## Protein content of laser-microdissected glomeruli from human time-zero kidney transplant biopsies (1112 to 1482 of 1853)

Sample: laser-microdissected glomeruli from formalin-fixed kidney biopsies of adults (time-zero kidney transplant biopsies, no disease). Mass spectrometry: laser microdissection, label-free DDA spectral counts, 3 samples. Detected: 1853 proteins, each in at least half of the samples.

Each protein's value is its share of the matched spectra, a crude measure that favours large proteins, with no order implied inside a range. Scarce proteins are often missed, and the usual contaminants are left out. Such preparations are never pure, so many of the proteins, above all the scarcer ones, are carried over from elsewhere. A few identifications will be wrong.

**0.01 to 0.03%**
- ABI1
- ACADM
- ACP1
- ACSM2A
- ADIRF
- ADSL
- AFG3L2
- AGT
- ALDH16A1
- ALDH1A2
- ALS2CL
- ANKFY1
- AP1M1
- AP2S1
- AP3D1
- APOL2
- APP
- AQP1
- ARF4
- ARFIP1
- ARG1
- ARL3
- ARL8B
- ASPH
- ATP5PF
- ATP6V1E1
- AZU1
- BAG3
- BCAP31
- BPNT1
- C1orf226
- C7
- C8B
- C8G
- CD151
- CD47
- CD9
- CDC42EP1
- CDH5
- CEACAM1
- CHCHD3
- CHMP2A
- CLINT1
- CMAS
- CNBP
- CNP
- CNPY2
- CORO7
- COX5A
- CPNE2
- CPSF6
- CRIM1
- CROCC
- CRYL1
- CSDE1
- CSE1L
- CSK
- CSNK2B
- CST4
- CTBP1
- CTSZ
- CYB5B
- CYC1
- DAZAP1
- DBI
- DCTN4
- DDC
- DMD
- DUSP3
- DYNC1LI1
- EDF1
- EFTUD2
- EIF2S2
- EIF3D
- EIF3F
- EIF3L
- EIF4G1
- EIF4G2
- ELMO2
- EMCN
- EPS15L1
- ERC1
- ERGIC1
- ESAM
- EWSR1
- FABP1
- FABP3
- FARSA
- FBLN5
- FKBP3
- FKBP9
- FLT1
- FMN2
- FUBP3
- FXR1
- G6PD
- GALM
- GATD3
- GBP1
- GET3
- GIMAP8
- GIT1
- GLRX
- GPD2
- GSTK1
- GSTM1
- H2AC4
- HDGFL3
- HDHD2
- HGS
- HIBADH
- HIBCH
- HINT2
- HIP1R
- HLA-C
- HMGN1
- HNRNPAB
- HOOK3
- HS1BP3
- HSD17B12
- HSPB8
- HTRA1
- ICAM2
- IDH3A
- IGFBP5
- IGKV3-20
- ITGB5
- KANK1
- KIAA1217
- KPNA4
- LAMP2
- LARS1
- LGALS3
- LIMCH1
- LMAN1
- LSM14A
- MAOA
- MAOB
- MARS1
- MAT2A
- MATN2
- METAP1
- MRC2
- MRGPRF
- MTARC2
- MYH11
- NACA
- NAGK
- NAPA
- NAXD
- NCK2
- NCLN
- NDRG2
- NDUFB10
- NDUFB4
- NDUFS2
- NDUFS3
- NEDD8
- NEK7
- NIPSNAP1
- NNT
- NPC2
- NRGN
- NRP1
- NSF
- NUCKS1
- NUMB
- NUTF2
- ORM2
- OSTF1
- OTUB1
- OXSR1
- P0DOX2, Immunoglobulin alpha-2 heavy chain
- PAFAH1B2
- PCYT1A
- PDAP1
- PDCD5
- PDXK
- PFN2
- PGM5
- PGRMC2
- PHGDH
- PHPT1
- PIN1
- PNP
- PNPO
- POTEE
- PPP1CA
- PPP1R7
- PRKAA1
- PRKACA
- PRKAR1A
- PRPF19
- PRTN3
- PSAT1
- PSIP1
- PSMA3
- PSMA4
- PSMB10
- PSMB3
- PSMB5
- PSMB6
- PSMD12
- PSMD4
- PSMD6
- PSMD7
- PSMD9
- PSME2
- PTGDS
- PTMS
- PURB
- PYGL
- QKI
- RAB5A
- RALB
- RANBP1
- RBM4
- RBPMS
- RECQL
- REPS1
- RIDA
- ROCK1
- RPL14
- RPL21
- RPL22
- RPL29
- RPL30
- RPL32
- RPL35
- RPL36AL
- RPLP2
- RPN2
- RPS20
- RPS23
- RRAS2
- RTRAF
- SAMHD1
- SCAMP3
- SCRN2
- SEC23A
- SEC24B
- SEC61B
- SEPTIN10
- SERPINF2
- SERPING1
- SF3A1
- SF3B3
- SFXN3
- SH3BGRL3
- SHANK3
- SLC25A1
- SLC25A13
- SLC25A4
- SLC25A6
- SMAP
- SNCA
- SNRNP200
- SNRPD3
- SNRPE
- SNRPGP15
- SNTB1
- SNU13
- SOD2
- SORD
- SPAG9
- SPP2
- SRP14
- SRSF5
- SSR4
- STMN1
- STX4
- SUCLA2
- SWAP70
- SYNGR2
- TANC1
- TARDBP
- TARS1
- TCEAL3
- TFAM
- TGFBR3
- THBS1
- THRAP3
- THYN1
- TJP2
- TMED9
- TMEM109
- TMSB10
- TMX1
- TOM1
- TOMM70
- TPR
- TRIM25
- TSG101
- TST
- TSTD1
- TUBA1C
- TUBA4A
- UBAP2L
- UBE2V1
- UCHL1
- UFC1
- UNC45A
- UQCRH
- VAMP3
- VAMP5
- VASN
- VPS13C
- WASF2
- WFS1
- WIPF3
- XPNPEP1
- YBX1
- ZC3HAV1

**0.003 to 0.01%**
- ABHD10
- ADAM10
- AIMP2
- ANPEP
- APOC3
- ATP6V1G1
- C1QC
- CAPRIN1
- CDKN1B
- CHMP1B
- CLDN5
- DDRGK1
- DHRS7
- DYNLRB1
- ECHDC1
- EIF2S3
- ERAP1
- FLNC
- FYN
- GCN1
- GGT5
- GMPR2
- GNG5
- H1-3
- H3-3A
- HSDL2
- IFI16
- ITGA5
- ITM2B
- KIF13B
- KRT8
- LCP1
- M6PR
- MAGOH
- MBD2
- MFGE8
- MGST3
- MT1G
- MTSS1
- NAP1L1
- NDUFA8
- NDUFA9
- NME3
- NUDT21
- POF1B
- PON2
- PSMB9
- PSMF1
- PTPA
- RAB8B
- RPLP1
- S100A16
- SCFD1
- SEC13
- SHMT1
- SMARCC2
- ST13P4
- TMEM245